== dppA4 Di/tripeptide-binding protein 4, Pseudomonas aeruginosa ==

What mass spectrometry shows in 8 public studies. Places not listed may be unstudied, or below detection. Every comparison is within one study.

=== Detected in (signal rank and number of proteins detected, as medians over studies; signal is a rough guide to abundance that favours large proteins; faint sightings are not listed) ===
- pellicle biofilm  #22 of 1800 (1 study)
- cultured cells  #570 of 2600 (7 studies, 74 to 1500)

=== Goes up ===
- Pseudomonas aeruginosa PA14 liquid cultures | 6 h vs 1 h of growth | 2.9× (n=4)
- Pseudomonas aeruginosa PA14 liquid cultures | 10 h vs 1 h of growth | 2.3× (n=4)